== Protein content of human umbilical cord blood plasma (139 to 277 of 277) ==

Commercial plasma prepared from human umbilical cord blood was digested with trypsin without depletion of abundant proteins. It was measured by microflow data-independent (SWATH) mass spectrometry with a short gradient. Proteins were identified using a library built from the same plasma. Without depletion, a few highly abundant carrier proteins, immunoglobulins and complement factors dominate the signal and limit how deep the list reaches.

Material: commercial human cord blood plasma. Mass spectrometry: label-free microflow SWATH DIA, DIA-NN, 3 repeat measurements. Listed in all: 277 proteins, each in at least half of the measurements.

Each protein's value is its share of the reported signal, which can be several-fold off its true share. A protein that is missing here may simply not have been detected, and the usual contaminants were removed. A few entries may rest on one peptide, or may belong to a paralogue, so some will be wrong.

139. PON3, Serum paraoxonase/lactonase 3 [Q15166]  280 ppm
140. C8G, Complement component C8 gamma chain [P07360]  270 ppm
141. IGFALS, Insulin-like growth factor-binding protein complex acid labile subunit [P35858]  270 ppm
142. CST3, Cystatin-C [P01034]  270 ppm
143. IGHV3OR16-12, Immunoglobulin heavy variable 3/OR16-12 (non-functional) [A0A075B7B8]  260 ppm
144. IGKV1-8/IGKV1-9/IGKV1-27, Immunoglobulin kappa variable 1-8 [A0A0C4DH67]  260 ppm
145. IGHV1-46, Immunoglobulin heavy variable 1-46 [P01743]  260 ppm
146. F5, Coagulation factor V [P12259]  250 ppm
147. ADIPOQ, Adiponectin [Q15848]  250 ppm
148. IGLV7-46/IGLV7-43, Immunoglobulin lambda variable 7-46 [A0A075B6I9]  240 ppm
149. SELENOP, Selenoprotein P [P49908]  240 ppm
150. CFHR1, Complement factor H-related protein 1 [Q03591]  230 ppm
151. PI16, Peptidase inhibitor 16 [Q6UXB8]  230 ppm
152. HGFAC, Hepatocyte growth factor activator serine protease [Q04756]  230 ppm
153. GPLD1, Phosphatidylinositol-glycan-specific phospholipase D [P80108]  230 ppm
154. PTGDS, Prostaglandin-H2 D-isomerase [P41222]  220 ppm
155. GPX3, Glutathione peroxidase 3 [P22352]  220 ppm
156. FCN2, Ficolin-2 [Q15485]  220 ppm
157. PPBP, Platelet basic protein [P02775]  210 ppm
158. IGKV3-7, Probable non-functional immunoglobulin kappa variable 3-7 [A0A075B6H7]  210 ppm
159. SERPINA5, Plasma serine protease inhibitor [P05154]  200 ppm
160. TFRC, Transferrin receptor protein 1 [P02786]  200 ppm
161. MBL2, Mannose-binding protein C [P11226]  190 ppm
162. BTD, Biotinidase [P43251]  190 ppm
163. BCHE, Cholinesterase [P06276]  190 ppm
164. IGLV3-25/IGLV3-10, Immunoglobulin lambda variable 3-25 [P01717]  190 ppm
165. IGHV3-43D/IGHV3-9, Immunoglobulin heavy variable 3-43D [P0DP04]  190 ppm
166. POTEKP/ACTC1/ACTG2/…, Putative beta-actin-like protein 3 [Q9BYX7]  170 ppm
167. IGHV3-35, Probable non-functional immunoglobulin heavy variable 3-35 [A0A0C4DH35]  170 ppm
168. COL1A1, Collagen alpha-1(I) chain [P02452]  170 ppm
169. IGKV1-33/IGKV1D-33, Immunoglobulin kappa variable 1-33 [P01594]  170 ppm
170. IGLV3-19, Immunoglobulin lambda variable 3-19 [P01714]  170 ppm
171. HBA2 [G3V1N2]  170 ppm
172. SHBG, Sex hormone-binding globulin [P04278]  160 ppm
173. CFP, Properdin [P27918]  160 ppm
174. FETUB, Fetuin-B [Q9UGM5]  160 ppm
175. MASP1, Mannan-binding lectin serine protease 1 [P48740]  160 ppm
176. SPP2, Secreted phosphoprotein 24 [Q13103]  160 ppm
177. LCP1, Plastin-2 [P13796]  160 ppm
178. IGKV1D-12/IGKV1-6/IGKV1-39/…, Immunoglobulin kappa variable 1D-12 [P01611]  160 ppm
179. LBP, Lipopolysaccharide-binding protein [P18428]  150 ppm
180. CPB2, Carboxypeptidase B2 [Q96IY4]  150 ppm
181. LCAT, Phosphatidylcholine-sterol acyltransferase [P04180]  150 ppm
182. ACTN4, Alpha-actinin-4 [O43707]  150 ppm
183. A0A0G2JRQ6, Ig-like domain-containing protein  150 ppm
184. IGHV1-2, Immunoglobulin heavy variable 1-2 [P23083]  150 ppm
185. CD5L, CD5 antigen-like [O43866]  150 ppm
186. C9, Complement component C9 [P02748]  150 ppm
187. VASN, Vasorin [Q6EMK4]  140 ppm
188. IGKV1-13/IGKV1D-13, Immunoglobulin kappa variable 1-13 [P0DP09]  140 ppm
189. APMAP, Adipocyte plasma membrane-associated protein [Q9HDC9]  140 ppm
190. IGLV1-51, Immunoglobulin lambda variable 1-51 [P01701]  140 ppm
191. IGHV3-21, Immunoglobulin heavy variable 3-21 [A0A0B4J1V1]  120 ppm, seen in 2 of 3
192. MST1L/MST1, Putative macrophage stimulating 1-like protein [Q2TV78]  120 ppm
193. LDHA, L-lactate dehydrogenase A chain [P00338]  120 ppm
194. A0A0J9YY99, Ig-like domain-containing protein  120 ppm
195. THBS1, Thrombospondin-1 [P07996]  110 ppm
196. SELL, L-selectin [P14151]  110 ppm
197. CFD, Complement factor D [P00746]  110 ppm
198. C1RL, Complement C1r subcomponent-like protein [Q9NZP8]  110 ppm
199. TGFBI, Transforming growth factor-beta-induced protein ig-h3 [Q15582]  110 ppm
200. IGFBP3, Insulin-like growth factor-binding protein 3 [P17936]  100 ppm
201. TNXB, Tenascin-X [P22105]  100 ppm
202. PLTP, Phospholipid transfer protein [P55058]  98 ppm
203. IGHV1-18, Immunoglobulin heavy variable 1-18 [A0A0C4DH31]  96 ppm
204. CFL1, Cofilin-1 [P23528]  95 ppm
205. POSTN, Periostin [Q15063]  95 ppm
206. GP1BA, Platelet glycoprotein Ib alpha chain [P07359]  95 ppm
207. F9, Coagulation factor IX [P00740]  94 ppm
208. CETP, Cholesteryl ester transfer protein [P11597]  91 ppm
209. IGLV3-1/IGLV3-10, Immunoglobulin lambda variable 3-1 [P01715]  87 ppm
210. IGLV6-57, Immunoglobulin lambda variable 6-57 [P01721]  86 ppm
211. MASP2, Mannan-binding lectin serine protease 2 [O00187]  85 ppm
212. IGHA1/IGHA2, Immunoglobulin heavy constant alpha 1 [P01876]  85 ppm
213. GPI, Glucose-6-phosphate isomerase [P06744]  79 ppm
214. IGKV2-24/IGKV2D-24, Immunoglobulin kappa variable 2-24 [A0A0C4DH68]  76 ppm
215. IGF2, Insulin-like growth factor 2 [P01344]  76 ppm
216. IGLV1-36, Immunoglobulin lambda variable 1-36 [A0A0B4J1U3]  73 ppm
217. F13A1, Coagulation factor XIII A chain [P00488]  69 ppm
218. COMP, Cartilage oligomeric matrix protein [P49747]  67 ppm
219. IGLV8-61, Immunoglobulin lambda variable 8-61 [A0A075B6I0]  66 ppm
220. IGHV1-45, Immunoglobulin heavy variable 1-45 [A0A0A0MS14]  58 ppm
221. IGKV1-17, Immunoglobulin kappa variable 1-17 [P01599]  56 ppm
222. IGLV3-10, Immunoglobulin lambda variable 3-10 [A0A075B6K4]  56 ppm, seen in 2 of 3
223. LYZ, Lysozyme C [P61626]  54 ppm
224. DEFA1/DEFA3, Neutrophil defensin 1 [P59665]  52 ppm
225. PF4V1/PF4, Platelet factor 4 variant [P10720]  51 ppm
226. ENO1, Alpha-enolase [P06733]  49 ppm
227. ARHGDIB, Rho GDP-dissociation inhibitor 2 [P52566]  44 ppm
228. IGLV1-44, Immunoglobulin lambda variable 1-44 [P01699]  44 ppm, seen in 2 of 3
229. VCAM1, Vascular cell adhesion protein 1 [P19320]  44 ppm
230. ANXA3, Annexin A3 [P12429]  43 ppm
231. EFEMP1, EGF-containing fibulin-like extracellular matrix protein 1 [Q12805]  43 ppm
232. GAPDH, Glyceraldehyde-3-phosphate dehydrogenase [P04406]  42 ppm
233. CD14, Monocyte differentiation antigen CD14 [P08571]  42 ppm
234. IGHV3-38, Probable non-functional immunoglobulin heavy variable 3-38 [A0A0C4DH36]  41 ppm, seen in 2 of 3
235. YWHAE/YWHAG/SFN/…, 14-3-3 protein epsilon [P62258]  40 ppm
236. IGLL1, Immunoglobulin lambda-like polypeptide 1 [P15814]  39 ppm
237. THBS4, Thrombospondin-4 [P35443]  38 ppm
238. TXN, Thioredoxin [P10599]  32 ppm
239. PROC, Vitamin K-dependent protein C [P04070]  32 ppm
240. SERPINA10, Protein Z-dependent protease inhibitor [Q9UK55]  31 ppm, seen in 2 of 3
241. COLEC10, Collectin-10 [Q9Y6Z7]  30 ppm
242. MST1, Hepatocyte growth factor-like protein [P26927]  28 ppm
243. IGLV2-18, Immunoglobulin lambda variable 2-18 [A0A075B6J9]  28 ppm
244. GGH, Gamma-glutamyl hydrolase [Q92820]  24 ppm
245. HSPA1L/HSPA2/HSPA8/…, Heat shock 70 kDa protein 1-like [P34931]  24 ppm
246. PKM, Pyruvate kinase PKM [P14618]  23 ppm
247. CD44, CD44 antigen [P16070]  23 ppm
248. IGLV3-27, Immunoglobulin lambda variable 3-27 [P01718]  23 ppm
249. OPTN, Optineurin [Q96CV9]  22 ppm
250. CORO1A, Coronin-1A [P31146]  22 ppm
251. SERPINB1, Leukocyte elastase inhibitor [P30740]  22 ppm, seen in 2 of 3
252. IGHV2-26, Immunoglobulin heavy variable 2-26 [A0A0B4J1V2]  22 ppm
253. PPIA, Peptidyl-prolyl cis-trans isomerase A [P62937]  19 ppm
254. HSPA5, Endoplasmic reticulum chaperone BiP [P11021]  17 ppm, seen in 2 of 3
255. SH3BGRL3, SH3 domain-binding glutamic acid-rich-like protein 3 [Q9H299]  16 ppm
256. IGFBP2, Insulin-like growth factor-binding protein 2 [P18065]  14 ppm, seen in 2 of 3
257. VWF, von Willebrand factor [P04275]  13 ppm, seen in 2 of 3
258. F11, Coagulation factor XI [P03951]  13 ppm, seen in 2 of 3
259. OGN, Mimecan [P20774]  13 ppm
260. ALDOA, Fructose-bisphosphate aldolase A [P04075]  13 ppm, seen in 2 of 3
261. APOC4, Apolipoprotein C-IV [P55056]  12 ppm
262. SOD3, Extracellular superoxide dismutase [Cu-Zn] [P08294]  12 ppm
263. CDH1, Cadherin-1 [P12830]  12 ppm, seen in 2 of 3
264. APOF, Apolipoprotein F [Q13790]  11 ppm
265. IGHV3-72, Immunoglobulin heavy variable 3-72 [A0A0B4J1Y9]  11 ppm
266. RARRES2, Retinoic acid receptor responder protein 2 [Q99969]  10 ppm, seen in 2 of 3
267. VIM, Vimentin [P08670]  10 ppm
268. EEF1A1/EEF1A2/EEF1A1P5, Elongation factor 1-alpha 1 [P68104]  9.1 ppm, seen in 2 of 3
269. CTSD, Cathepsin D [P07339]  8.5 ppm
270. ICOSLG, ICOS ligand [O75144]  6.7 ppm
271. S100A11, Protein S100-A11 [P31949]  5.8 ppm, seen in 2 of 3
272. CFHR3, Complement factor H-related protein 3 [Q02985]  5.8 ppm
273. CPQ, Carboxypeptidase Q [Q9Y646]  5.6 ppm, seen in 2 of 3
274. HSPG2, Basement membrane-specific heparan sulfate proteoglycan core protein [P98160]  3.8 ppm, seen in 2 of 3
275. GSTP1, Glutathione S-transferase P [P09211]  3.4 ppm, seen in 2 of 3
276. S100A8, Protein S100-A8 [P05109]  3.1 ppm, seen in 2 of 3
277. IGKV1-27, Immunoglobulin kappa variable 1-27 [A0A075B6S5]  0.85 ppm, seen in 2 of 3